Tc00.1047053511367.290 (CFA20 domain-containing protein), Trypanosoma cruzi

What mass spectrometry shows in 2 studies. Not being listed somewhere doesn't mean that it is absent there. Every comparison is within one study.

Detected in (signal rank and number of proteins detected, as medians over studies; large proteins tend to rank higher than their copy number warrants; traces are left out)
- epimastigotes: no. 770 of 7500 (1 study)
- trypomastigotes: no. 1000 of 3400 (1 study)
- cultured cells: no. 1200 of 1900 (1 study)
- amastigotes: no. 1800 of 4700 (1 study)

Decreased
- Trypanosoma cruzi CL Brener parasites; amastigote vs epimastigote stage: 3.3× (n=8)